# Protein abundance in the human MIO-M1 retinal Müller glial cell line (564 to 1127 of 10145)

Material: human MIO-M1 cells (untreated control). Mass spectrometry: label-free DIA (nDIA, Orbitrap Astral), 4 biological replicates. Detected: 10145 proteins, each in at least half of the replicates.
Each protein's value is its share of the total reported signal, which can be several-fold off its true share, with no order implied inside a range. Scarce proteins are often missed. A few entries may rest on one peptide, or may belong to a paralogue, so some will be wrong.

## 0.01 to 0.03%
Gene,Protein
AARS1,"Alanine--tRNA ligase, cytoplasmic"
ABCF1,ATP-binding cassette sub-family F member 1
ACAA2,"3-ketoacyl-CoA thiolase, mitochondrial"
ACADVL,"Very long-chain specific acyl-CoA dehydrogenase, mitochondrial"
ACAT1,"Acetyl-CoA acetyltransferase, mitochondrial"
ACAT2,"Acetyl-CoA acetyltransferase, cytosolic"
ACO2,"Aconitate hydratase, mitochondrial"
ACTL6A,Actin-like protein 6A
ADRM1,Proteasomal ubiquitin receptor ADRM1
ADSS2,Adenylosuccinate synthetase isozyme 2
AHNAK2,Protein AHNAK2
AHSA1,Activator of 90 kDa heat shock protein ATPase homolog 1
AIFM1,"Apoptosis-inducing factor 1, mitochondrial"
AIMP1,Aminoacyl tRNA synthase complex-interacting multifunctional protein 1
AIMP2,Aminoacyl tRNA synthase complex-interacting multifunctional protein 2
AK2,"Adenylate kinase 2, mitochondrial"
AKR1A1,Aldo-keto reductase family 1 member A1
AKR1C1,Aldo-keto reductase family 1 member C1
ALDH18A1,Delta-1-pyrroline-5-carboxylate synthase
ALDH2,"Aldehyde dehydrogenase, mitochondrial"
ALDH7A1,Alpha-aminoadipic semialdehyde dehydrogenase
ALDH9A1,4-trimethylaminobutyraldehyde dehydrogenase
ANXA4,Annexin A4
ANXA7,Annexin A7
AP1B1,AP-1 complex subunit beta-1
AP1G1,AP-1 complex subunit gamma-1
AP2A1,AP-2 complex subunit alpha-1
AP2B1,AP-2 complex subunit beta
AP3B1,AP-3 complex subunit beta-1
APEH,Acylamino-acid-releasing enzyme
API5,Apoptosis inhibitor 5
ARCN1,Coatomer subunit delta
ARF5,ADP-ribosylation factor 5
ARF6,ADP-ribosylation factor 6
ARHGAP1,Rho GTPase-activating protein 1
ARL1,ADP-ribosylation factor-like protein 1
ARL3,ADP-ribosylation factor-like protein 3
ARL6IP5,PRA1 family protein 3
ARL8B,ADP-ribosylation factor-like protein 8B
ARPC3,Actin-related protein 2/3 complex subunit 3
ARPC5L,Actin-related protein 2/3 complex subunit 5-like protein
ASAH1,Acid ceramidase
ASNS,Asparagine synthetase [glutamine-hydrolyzing]
ATAD3A,ATPase family AAA domain-containing protein 3A
ATL3,Atlastin-3
ATP1B1,Sodium/potassium-transporting ATPase subunit beta-1
ATP1B3,Sodium/potassium-transporting ATPase subunit beta-3
ATP2A2,Sarcoplasmic/endoplasmic reticulum calcium ATPase 2
ATP5F1C,"ATP synthase F(1) complex subunit gamma, mitochondrial"
ATP5F1D,"ATP synthase F(1) complex subunit delta, mitochondrial"
ATP5ME,"ATP synthase F(0) complex subunit e, mitochondrial"
ATP5MF,"ATP synthase F(0) complex subunit f, mitochondrial"
ATP5MK,"ATP synthase F(0) complex subunit k, mitochondrial"
ATP5PB,"ATP synthase peripheral stalk subunit b, mitochondrial"
ATP6V1A,V-type proton ATPase catalytic subunit A
ATP6V1B2,"V-type proton ATPase subunit B, brain isoform"
B2M,Beta-2-microglobulin
BAG3,BAG family molecular chaperone regulator 3
BCAP31,B-cell receptor-associated protein 31
BLMH,Bleomycin hydrolase
BUB3,Mitotic checkpoint protein BUB3
BZW1,eIF5-mimic protein 2
BZW2,eIF5-mimic protein 1
C1QBP,"Complement component 1 Q subcomponent-binding protein, mitochondrial"
CAD,Multifunctional protein CAD
CAPNS1,Calpain small subunit 1
CAT,Catalase
CBX5,Chromobox protein homolog 5
CCAR2,Cell cycle and apoptosis regulator protein 2
CDC37,Hsp90 co-chaperone Cdc37
CDK1,Cyclin-dependent kinase 1
CDV3,Protein CDV3 homolog
CFL2,Cofilin-2
CHCHD2,Coiled-coil-helix-coiled-coil-helix domain-containing protein 2
CHCHD3,MICOS complex subunit MIC19
CHMP4B,Charged multivesicular body protein 4b
CLTA,Clathrin light chain A
CMPK1,UMP-CMP kinase
CNP,"2',3'-cyclic-nucleotide 3'-phosphodiesterase"
CNPY2,Protein canopy homolog 2
COL6A2,Collagen alpha-2(VI) chain
COL6A3,Collagen alpha-3(VI) chain
COLGALT1,Procollagen galactosyltransferase 1
COMT,Catechol O-methyltransferase
COPB1,Coatomer subunit beta
COPB2,Coatomer subunit beta'
COPE,Coatomer subunit epsilon
COPG1,Coatomer subunit gamma-1
COPG2,Coatomer subunit gamma-2
COX6C,Cytochrome c oxidase subunit 6C
COX7A2,"Cytochrome c oxidase subunit 7A2, mitochondrial"
CPNE1,Copine-1
CPNE3,Copine-3
CRYAB,Alpha-crystallin B chain
CRYZ,Quinone oxidoreductase
CSNK2A1,Casein kinase II subunit alpha
CSNK2B,Casein kinase II subunit beta
CSPG4,Chondroitin sulfate proteoglycan 4
CTNNA1,Catenin alpha-1
CTNNB1,Catenin beta-1
CTNND1,Catenin delta-1
CTPS1,CTP synthase 1
CTSA,Lysosomal protective protein
CTTN,Src substrate cortactin
CUTA,Protein CutA
CYB5B,Cytochrome b5 type B
CYFIP1,Cytoplasmic FMR1-interacting protein 1
CYFIP2,Cytoplasmic FMR1-interacting protein 2
CYRIB,CYFIP-related Rac1 interactor B
CZIB,CXXC motif containing zinc binding protein
DBNL,Drebrin-like protein
DCTN2,Dynactin subunit 2
DDAH1,"N(G),N(G)-dimethylarginine dimethylaminohydrolase 1"
DDAH2,Putative hydrolase DDAH2
DDB1,DNA damage-binding protein 1
DDX1,ATP-dependent RNA helicase DDX1
DDX21,Nucleolar RNA helicase 2
DDX3X,ATP-dependent RNA helicase DDX3X
DDX50,ATP-dependent RNA helicase DDX50
DDX6,Probable ATP-dependent RNA helicase DDX6
DECR1,"2,4-dienoyl-CoA reductase [(3E)-enoyl-CoA-producing], mitochondrial"
DEK,Protein DEK
DGAT2,Diacylglycerol O-acyltransferase 2
DHX15,ATP-dependent RNA helicase DHX15
DLD,"Dihydrolipoyl dehydrogenase, mitochondrial"
DLST,"Dihydrolipoyllysine-residue succinyltransferase component of 2-oxoglutarate dehydrogenase complex, mitochondrial"
DNAJA1,DnaJ homolog subfamily A member 1
DNAJB11,DnaJ homolog subfamily B member 11
DNAJC8,DnaJ homolog subfamily C member 8
DNAJC9,DnaJ homolog subfamily C member 9
DNM1L,Dynamin-1-like protein
DNM2,Dynamin-2
DPM1,Dolichol-phosphate mannosyltransferase subunit 1
DTYMK,Thymidylate kinase
DUT,"Deoxyuridine 5'-triphosphate nucleotidohydrolase, mitochondrial"
DYNC1I2,Cytoplasmic dynein 1 intermediate chain 2
DYNC1LI2,Cytoplasmic dynein 1 light intermediate chain 2
DYNLL1,"Dynein light chain 1, cytoplasmic"
DYNLRB1,Dynein light chain roadblock-type 1
ECH1,"Delta(3,5)-Delta(2,4)-dienoyl-CoA isomerase, mitochondrial"
ECHS1,"Enoyl-CoA hydratase, mitochondrial"
EDF1,Endothelial differentiation-related factor 1
EEF1E1,Eukaryotic translation elongation factor 1 epsilon-1
EFHD2,EF-hand domain-containing protein D2
EHD1,EH domain-containing protein 1
EHD3,EH domain-containing protein 3
EHD4,EH domain-containing protein 4
EIF1,Eukaryotic translation initiation factor 1
EIF1AY,"Eukaryotic translation initiation factor 1A, Y-chromosomal"
EIF1B,Eukaryotic translation initiation factor 1b
EIF2S1,Eukaryotic translation initiation factor 2 subunit 1
EIF2S3,Eukaryotic translation initiation factor 2 subunit 3
EIF3A,Eukaryotic translation initiation factor 3 subunit A
EIF3D,Eukaryotic translation initiation factor 3 subunit D
EIF3E,Eukaryotic translation initiation factor 3 subunit E
EIF3F,Eukaryotic translation initiation factor 3 subunit F
EIF3H,Eukaryotic translation initiation factor 3 subunit H
EIF3I,Eukaryotic translation initiation factor 3 subunit I
EIF3K,Eukaryotic translation initiation factor 3 subunit K
EIF3L,Eukaryotic translation initiation factor 3 subunit L
EIF3M,Eukaryotic translation initiation factor 3 subunit M
EIF4A3,Eukaryotic initiation factor 4A-III
EIF4G2,Eukaryotic translation initiation factor 4 gamma 2
EIF5,Eukaryotic translation initiation factor 5
EIF5B,Eukaryotic translation initiation factor 5B
ELAVL1,ELAV-like protein 1
ELOB,Elongin-B
ELOC,Elongin-C
EMD,Emerin
ENAH,Protein enabled homolog
EPHX1,Epoxide hydrolase 1
EPRS1,Bifunctional glutamate/proline--tRNA ligase
ERH,Enhancer of rudimentary homolog
ERLIN2,Erlin-2
ETF1,Eukaryotic peptide chain release factor subunit 1
ETFB,Electron transfer flavoprotein subunit beta
EWSR1,RNA-binding protein EWS
FAM3C,Protein FAM3C
FARSA,Phenylalanine--tRNA ligase alpha subunit
FARSB,Phenylalanine--tRNA ligase beta subunit
FBL,rRNA 2'-O-methyltransferase fibrillarin
FEN1,Flap endonuclease 1
FHL1,Four and a half LIM domains protein 1
FKBP11,Peptidyl-prolyl cis-trans isomerase FKBP11
FKBP4,Peptidyl-prolyl cis-trans isomerase FKBP4
FUBP1,Far upstream element-binding protein 1
FUS,RNA-binding protein FUS
FXR2,RNA-binding protein FXR2
G3BP1,Ras GTPase-activating protein-binding protein 1
G3BP2,Ras GTPase-activating protein-binding protein 2
GART,Trifunctional purine biosynthetic protein adenosine-3
GDI1,Rab GDP dissociation inhibitor alpha
GET3,ATPase GET3
GFPT1,Glutamine--fructose-6-phosphate aminotransferase [isomerizing] 1
GGCT,Gamma-glutamylcyclotransferase
GGH,Gamma-glutamyl hydrolase
GLB1,Beta-galactosidase
GLOD4,Glyoxalase domain-containing protein 4
GLS,"Glutaminase kidney isoform, mitochondrial"
GLUD1,"Glutamate dehydrogenase 1, mitochondrial"
GMPS,GMP synthase [glutamine-hydrolyzing]
GNA11,Guanine nucleotide-binding protein subunit alpha-11
GNAI3,Guanine nucleotide-binding protein G(i) subunit alpha-3
GNAS,Guanine nucleotide-binding protein G(s) subunit alpha isoforms XLas
GNG12,Guanine nucleotide-binding protein G(I)/G(S)/G(O) subunit gamma-12
GNS,N-acetylglucosamine-6-sulfatase
GOT1,"Aspartate aminotransferase, cytoplasmic"
GPD2,"Glycerol-3-phosphate dehydrogenase, mitochondrial"
GRHPR,Glyoxylate reductase/hydroxypyruvate reductase
GRPEL1,"GrpE protein homolog 1, mitochondrial"
GSN,Gelsolin
GSPT1,Eukaryotic peptide chain release factor GTP-binding subunit ERF3A
GSPT2,Eukaryotic peptide chain release factor GTP-binding subunit ERF3B
GSTK1,Glutathione S-transferase kappa 1
GTF2I,General transcription factor II-I
H1-10,Histone H1.10
HACD3,Very-long-chain (3R)-3-hydroxyacyl-CoA dehydratase 3
HADH,"Hydroxyacyl-coenzyme A dehydrogenase, mitochondrial"
HADHA,"Trifunctional enzyme subunit alpha, mitochondrial"
HARS1,"Histidine--tRNA ligase, cytoplasmic"
HDAC1,Histone deacetylase 1
HDGFL2,Hepatoma-derived growth factor-related protein 2
HEXB,Beta-hexosaminidase subunit beta
HIBADH,"3-hydroxyisobutyrate dehydrogenase, mitochondrial"
HINT1,Adenosine 5'-monophosphoramidase HINT1
HK1,Hexokinase-1
HM13,Signal peptide peptidase
HMGCS2,"Hydroxymethylglutaryl-CoA synthase, mitochondrial"
HNRNPAB,Heterogeneous nuclear ribonucleoprotein A/B
HNRNPF,Heterogeneous nuclear ribonucleoprotein F
HNRNPH3,Heterogeneous nuclear ribonucleoprotein H3
HNRNPR,Heterogeneous nuclear ribonucleoprotein R
HNRNPUL1,Heterogeneous nuclear ribonucleoprotein U-like protein 1
HNRNPUL2,Heterogeneous nuclear ribonucleoprotein U-like protein 2
HP1BP3,Heterochromatin protein 1-binding protein 3
HPCAL1,Hippocalcin-like protein 1
HPRT1,Hypoxanthine-guanine phosphoribosyltransferase
HSD17B10,3-hydroxyacyl-CoA dehydrogenase type-2
HSD17B4,Peroxisomal multifunctional enzyme type 2
HTRA1,Serine protease HTRA1
IDE,Insulin-degrading enzyme
IDH3A,"Isocitrate dehydrogenase [NAD] subunit alpha, mitochondrial"
IFITM3,Interferon-induced transmembrane protein 3
IKBIP,Inhibitor of nuclear factor kappa-B kinase-interacting protein
IPO5,Importin-5
IPO9,Importin-9
ITGA3,Integrin alpha-3
ITPA,Inosine triphosphate pyrophosphatase
JPT1,Jupiter microtubule associated homolog 1
KARS1,Lysine--tRNA ligase
KHDRBS1,"KH domain-containing, RNA-binding, signal transduction-associated protein 1"
KIF5B,Kinesin-1 heavy chain
KNDC1,Kinase non-catalytic C-lobe domain-containing protein 1
KPNA2,Importin subunit alpha-1
KRT71,"Keratin, type II cytoskeletal 71"
KRT73,"Keratin, type II cytoskeletal 73"
LAP3,Cytosol aminopeptidase
LARS1,"Leucine--tRNA ligase, cytoplasmic"
LDHAL6B,L-lactate dehydrogenase A-like 6B
LIMA1,LIM domain and actin-binding protein 1
LMNB2,Lamin-B2
LRRC47,Leucine-rich repeat-containing protein 47
LTA4H,Leukotriene A-4 hydrolase
LUC7L2,Putative RNA-binding protein Luc7-like 2
MAGOHB,Protein mago nashi homolog 2
MANF,Mesencephalic astrocyte-derived neurotrophic factor
MAP1B,Microtubule-associated protein 1B
MAPK1,Mitogen-activated protein kinase 1
MARCKSL1,MARCKS-related protein
MARS1,"Methionine--tRNA ligase, cytoplasmic"
MAT2B,Methionine adenosyltransferase 2 subunit beta
MBOAT7,Membrane-bound acylglycerophosphatidylinositol O-acyltransferase MBOAT7
MCM2,DNA replication licensing factor MCM2
MCM3,DNA replication licensing factor MCM3
MCM4,DNA replication licensing factor MCM4
MCM6,DNA replication licensing factor MCM6
MCM7,DNA replication licensing factor MCM7
MCTS1,Malignant T-cell-amplified sequence 1
ME2,"NAD-dependent malic enzyme, mitochondrial"
MLEC,Malectin
MOGS,Mannosyl-oligosaccharide glucosidase
MOXD1,DBH-like monooxygenase protein 1
MRPL12,Large ribosomal subunit protein bL12m
MRPS27,Small ribosomal subunit protein mS27
MVP,Major vault protein
MYADM,Myeloid-associated differentiation marker
MYBBP1A,Myb-binding protein 1A
MYO1C,Unconventional myosin-Ic
MYOF,Myoferlin
NAE1,NEDD8-activating enzyme E1 regulatory subunit
NAGK,N-acetyl-D-glucosamine kinase
NAMPT,Nicotinamide phosphoribosyltransferase
NANS,N-acetylneuraminate-9-phosphate synthase
NAPA,Alpha-soluble NSF attachment protein
NARS1,"Asparagine--tRNA ligase, cytoplasmic"
NASP,Nuclear autoantigenic sperm protein
NAXE,NAD(P)H-hydrate epimerase
NCBP1,Nuclear cap-binding protein subunit 1
NCEH1,Neutral cholesterol ester hydrolase 1
NDUFB10,NADH dehydrogenase [ubiquinone] 1 beta subcomplex subunit 10
NDUFS3,"NADH dehydrogenase [ubiquinone] iron-sulfur protein 3, mitochondrial"
NEDD8,Ubiquitin-like protein NEDD8
NES,Nestin
NHERF1,Na(+)/H(+) exchange regulatory cofactor NHE-RF1
NIBAN2,Protein Niban 2
NMT1,Glycylpeptide N-tetradecanoyltransferase 1
NNMT,Nicotinamide N-methyltransferase
NRAS,GTPase NRas
NSF,Vesicle-fusing ATPase
NSFL1C,NSFL1 cofactor p47
NT5E,5'-nucleotidase
NUDC,Nuclear migration protein nudC
NUDT21,Cleavage and polyadenylation specificity factor subunit 5
NUP93,Nuclear pore complex protein Nup93
NUTF2,Nuclear transport factor 2
OAT,"Ornithine aminotransferase, mitochondrial"
OTUB1,Ubiquitin thioesterase OTUB1
OXSR1,Serine/threonine-protein kinase OSR1
P3H1,Prolyl 3-hydroxylase 1
P4HA1,Prolyl 4-hydroxylase subunit alpha-1
PABPC4,Polyadenylate-binding protein 4
PAFAH1B1,Platelet-activating factor acetylhydrolase IB subunit beta
PALLD,Palladin
PARP1,Poly [ADP-ribose] polymerase 1
PARVA,Alpha-parvin
PCMT1,Protein-L-isoaspartate(D-aspartate) O-methyltransferase
PCNA,Proliferating cell nuclear antigen
PCNP,PEST proteolytic signal-containing nuclear protein
PDCD5,Programmed cell death protein 5
PDCD6,Programmed cell death protein 6
PDCD6IP,Programmed cell death 6-interacting protein
PDHA1,"Pyruvate dehydrogenase E1 component subunit alpha, somatic form, mitochondrial"
PDHB,"Pyruvate dehydrogenase E1 component subunit beta, mitochondrial"
PDLIM1,PDZ and LIM domain protein 1
PDLIM7,PDZ and LIM domain protein 7
PEA15,Astrocytic phosphoprotein PEA-15
PFDN1,Prefoldin subunit 1
PFDN2,Prefoldin subunit 2
PFDN5,Prefoldin subunit 5
PFKL,"ATP-dependent 6-phosphofructokinase, liver type"
PFKP,"ATP-dependent 6-phosphofructokinase, platelet type"
PFN2,Profilin-2
PGLS,6-phosphogluconolactonase
PGM1,Phosphoglucomutase-1
PGRMC2,Membrane-associated progesterone receptor component 2
PHOX2B,Paired mesoderm homeobox protein 2B
PHYHIP,Phytanoyl-CoA hydroxylase-interacting protein
PI4KA,Phosphatidylinositol 4-kinase alpha
PIN1,Peptidyl-prolyl cis-trans isomerase NIMA-interacting 1
PLIN3,Perilipin-3
PLOD1,"Procollagen-lysine,2-oxoglutarate 5-dioxygenase 1"
PLOD2,"Procollagen-lysine,2-oxoglutarate 5-dioxygenase 2"
PLOD3,Multifunctional procollagen lysine hydroxylase and glycosyltransferase LH3
PLP2,Proteolipid protein 2
PPIH,Peptidyl-prolyl cis-trans isomerase H
PPME1,Protein phosphatase methylesterase 1
PPP1CB,Serine/threonine-protein phosphatase PP1-beta catalytic subunit
PPP1CC,Serine/threonine-protein phosphatase PP1-gamma catalytic subunit
PPP1R12A,Protein phosphatase 1 regulatory subunit 12A
PPP2CA,Serine/threonine-protein phosphatase 2A catalytic subunit alpha isoform
PPP2R2A,Serine/threonine-protein phosphatase 2A 55 kDa regulatory subunit B alpha isoform
PRKAR1A,cAMP-dependent protein kinase type I-alpha regulatory subunit
PRMT5,Protein arginine N-methyltransferase 5
PRPF19,Pre-mRNA-processing factor 19
PRPF8,Pre-mRNA-processing-splicing factor 8
PRPS2,Ribose-phosphate pyrophosphokinase 2
PSMA2,Proteasome subunit alpha type-2
PSMA7,Proteasome subunit alpha type-7
PSMB3,Proteasome subunit beta type-3
PSMB4,Proteasome subunit beta type-4
PSMB5,Proteasome subunit beta type-5
PSMB7,Proteasome subunit beta type-7
PSMC2,26S proteasome regulatory subunit 7
PSMC3,26S proteasome regulatory subunit 6A
PSMC4,26S proteasome regulatory subunit 6B
PSMC6,26S proteasome regulatory subunit 10B
PSMD1,26S proteasome non-ATPase regulatory subunit 1
PSMD12,26S proteasome non-ATPase regulatory subunit 12
PSMD13,26S proteasome non-ATPase regulatory subunit 13
PSMD14,26S proteasome non-ATPase regulatory subunit 14
PSMD3,26S proteasome non-ATPase regulatory subunit 3
PSMD4,26S proteasome non-ATPase regulatory subunit 4
PSMD5,26S proteasome non-ATPase regulatory subunit 5
PSMD6,26S proteasome non-ATPase regulatory subunit 6
PSMD7,26S proteasome non-ATPase regulatory subunit 7
PSMD8,26S proteasome non-ATPase regulatory subunit 8
PSMD9,26S proteasome non-ATPase regulatory subunit 9
PSME3,Proteasome activator complex subunit 3
PSMF1,Proteasome inhibitor PI31 subunit
PSPC1,Paraspeckle component 1
PSPH,Phosphoserine phosphatase
PTPA,Serine/threonine-protein phosphatase 2A activator
PTPN1,Tyrosine-protein phosphatase non-receptor type 1
PUF60,Poly(U)-binding-splicing factor PUF60
PYCR1,"Pyrroline-5-carboxylate reductase 1, mitochondrial"
PYGB,"Glycogen phosphorylase, brain form"
QARS1,Glutamine--tRNA ligase
QKI,KH domain-containing RNA-binding protein QKI
RAB10,Ras-related protein Rab-10
RAB14,Ras-related protein Rab-14
RAB18,Ras-related protein Rab-18
RAB1A,Ras-related protein Rab-1A
RAB21,Ras-related protein Rab-21
RAB35,Ras-related protein Rab-35
RAB5C,Ras-related protein Rab-5C
RAB6B,Ras-related protein Rab-6B
RAC1,Ras-related C3 botulinum toxin substrate 1
RAD23A,UV excision repair protein RAD23 homolog A
RALY,RNA-binding protein Raly
RANGAP1,Ran GTPase-activating protein 1
RARS1,"Arginine--tRNA ligase, cytoplasmic"
RBBP4,Histone-binding protein RBBP4
RBBP7,Histone-binding protein RBBP7
RBM14,RNA-binding protein 14
RBM3,RNA-binding protein 3
RBM8A,RNA-binding protein 8A
RCC1,Regulator of chromosome condensation
RCC2,Protein RCC2
RCN3,Reticulocalbin-3
RECQL,ATP-dependent DNA helicase Q1
REEP5,Receptor expression-enhancing protein 5
REXO2,"Oligoribonuclease, mitochondrial"
RFC4,Replication factor C subunit 4
RHEB,GTP-binding protein Rheb
RNPEP,Aminopeptidase B
RPA1,Replication protein A 70 kDa DNA-binding subunit
RPA3,Replication protein A 14 kDa subunit
RPL10,Large ribosomal subunit protein uL16
RPL32,Large ribosomal subunit protein eL32
RPL37A,Large ribosomal subunit protein eL43
RPL39/RPL39P5,Large ribosomal subunit protein eL39
RPS10P5,Putative ribosomal protein eS10-like
RPS15,Small ribosomal subunit protein uS19
RPS27,Small ribosomal subunit protein eS27
RPS27L,Ribosomal protein eS27-like
RRM2,Ribonucleoside-diphosphate reductase subunit M2
RSL1D1,Ribosomal L1 domain-containing protein 1
RSU1,Ras suppressor protein 1
RTCB,RNA-splicing ligase RtcB homolog
RTRAF,"RNA transcription, translation and transport factor protein"
S100A16,Protein S100-A16
S100A2,Protein S100-A2
SAFB2,Scaffold attachment factor B2
SAR1A,Small COPII coat GTPase SAR1A
SARNP,SAP domain-containing ribonucleoprotein
SBDS,Ribosome maturation protein SBDS
SCAMP3,Secretory carrier-associated membrane protein 3
SCARB2,Lysosome membrane protein 2
SCCPDH,Saccharopine dehydrogenase-like oxidoreductase
SCP2,Sterol carrier protein 2
SCRN1,Secernin-1
SEC13,Protein SEC13 homolog
SEC24C,Protein transport protein Sec24C
SEC24D,Protein transport protein Sec24D
SEC31A,Protein transport protein Sec31A
SERPINB6,Serpin B6
SF1,Splicing factor 1
SF3A3,Splicing factor 3A subunit 3
SF3B1,Splicing factor 3B subunit 1
SF3B2,Splicing factor 3B subunit 2
SFXN1,Sideroflexin-1
SGTA,Small glutamine-rich tetratricopeptide repeat-containing protein alpha
SKP1,S-phase kinase-associated protein 1
SLC16A3,Monocarboxylate transporter 4
SLC1A5,Neutral amino acid transporter B(0)
SLC25A1,"Tricarboxylate transport protein, mitochondrial"
SLC25A11,Mitochondrial 2-oxoglutarate/malate carrier protein
SLC25A13,"Electrogenic aspartate/glutamate antiporter SLC25A13, mitochondrial"
SLC25A24,Mitochondrial adenyl nucleotide antiporter SLC25A24
SLC2A1,"Solute carrier family 2, facilitated glucose transporter member 1"
SLIRP,"SRA stem-loop-interacting RNA-binding protein, mitochondrial"
SNRNP70,U1 small nuclear ribonucleoprotein 70 kDa
SNRPA1,U2 small nuclear ribonucleoprotein A'
SNRPD1,Small nuclear ribonucleoprotein Sm D1
SNU13,NHP2-like protein 1
SNX1,Sorting nexin-1
SNX5,Sorting nexin-5
SOD2,"Superoxide dismutase [Mn], mitochondrial"
SPARC,SPARC
SPTBN1,"Spectrin beta chain, non-erythrocytic 1"
SQSTM1,Sequestosome-1
SRP14,Signal recognition particle 14 kDa protein
SRP72,Signal recognition particle subunit SRP72
SRP9,Signal recognition particle 9 kDa protein
SRPRB,Signal recognition particle receptor subunit beta
SRRM2,Serine/arginine repetitive matrix protein 2
SRSF2,Serine/arginine-rich splicing factor 2
SRSF6,Serine/arginine-rich splicing factor 6
SRSF7,Serine/arginine-rich splicing factor 7
SRSF9,Serine/arginine-rich splicing factor 9
SSR1,Translocon-associated protein subunit alpha
SSRP1,FACT complex subunit SSRP1
STAU1,Double-stranded RNA-binding protein Staufen homolog 1
STOML2,"Stomatin-like protein 2, mitochondrial"
STRAP,Serine-threonine kinase receptor-associated protein
STT3A,Dolichyl-diphosphooligosaccharide--protein glycosyltransferase subunit STT3A
SUGT1,Protein SGT1 homolog
SUMF2,Inactive C-alpha-formylglycine-generating enzyme 2
SUMO2,Small ubiquitin-related modifier 2
SUPT16H,FACT complex subunit SPT16
SYNE1,Nesprin-1
TAGLN3,Transgelin-3
TARDBP,TAR DNA-binding protein 43
TARS1,"Threonine--tRNA ligase 1, cytoplasmic"
TAX1BP3,Tax1-binding protein 3
TBCA,Tubulin-specific chaperone A
TBCB,Tubulin-folding cofactor B
TBL1XR1,F-box-like/WD repeat-containing protein TBL1XR1
TECR,Very-long-chain enoyl-CoA reductase
TFG,Protein TFG
TFRC,Transferrin receptor protein 1
TGM2,Protein-glutamine gamma-glutamyltransferase 2
THRAP3,Thyroid hormone receptor-associated protein 3
TIA1,Cytotoxic granule associated RNA binding protein TIA1
TIMM44,Mitochondrial import inner membrane translocase subunit TIM44
TIMM50,Mitochondrial import inner membrane translocase subunit TIM50
TMED10,Transmembrane emp24 domain-containing protein 10
TMED7,Transmembrane emp24 domain-containing protein 7
TMEM33,Transmembrane protein 33
TMOD3,Tropomodulin-3
TMX1,Thioredoxin-related transmembrane protein 1
TMX2,Thioredoxin-related transmembrane protein 2
TMX3,Protein disulfide-isomerase TMX3
TNPO1,Transportin-1
TNPO2,Transportin-2
TOMM40,Mitochondrial import receptor subunit TOM40 homolog
TOP1,DNA topoisomerase 1
TOP1MT,"DNA topoisomerase I, mitochondrial"
TOP2A,DNA topoisomerase 2-alpha
TOP2B,DNA topoisomerase 2-beta
TPT1,Translationally-controlled tumor protein
TRA2B,Transformer-2 protein homolog beta
TRIM25,E3 ubiquitin/ISG15 ligase TRIM25
TRIP13,Pachytene checkpoint protein 2 homolog
TUBA4A,Tubulin alpha-4A chain
TUBB2B,Tubulin beta-2B chain
TWF2,Twinfilin-2
TXNDC12,Thioredoxin domain-containing protein 12
TXNL1,Thioredoxin-like protein 1
U2AF1,Splicing factor U2AF 35 kDa subunit
U2SURP,U2 snRNP-associated SURP motif-containing protein
UAP1,UDP-N-acetylhexosamine pyrophosphorylase
UBAP2L,Ubiquitin-associated protein 2-like
UBE2K,Ubiquitin-conjugating enzyme E2 K
UBE2L3,Ubiquitin-conjugating enzyme E2 L3
UBE2M,NEDD8-conjugating enzyme Ubc12
UBE2N,Ubiquitin-conjugating enzyme E2 N
UBE2NL,Putative ubiquitin-conjugating enzyme E2 N-like
UBQLN2,Ubiquilin-2
UFD1,Ubiquitin recognition factor in ER-associated degradation protein 1
UGGT1,UDP-glucose:glycoprotein glucosyltransferase 1
UQCRC2,"Cytochrome b-c1 complex subunit 2, mitochondrial"
USO1,General vesicular transport factor p115
VAMP3,Vesicle-associated membrane protein 3
VARS1,Valine--tRNA ligase
VPS26A,Vacuolar protein sorting-associated protein 26A
VPS4B,Vacuolar protein sorting-associated protein 4B
WARS1,"Tryptophan--tRNA ligase, cytoplasmic"
WDR77,Methylosome protein WDR77
XPO1,Exportin-1
YBX3,Y-box-binding protein 3
YKT6,Synaptobrevin homolog YKT6
YWHAH,14-3-3 protein eta
ZNF207,BUB3-interacting and GLEBS motif-containing protein ZNF207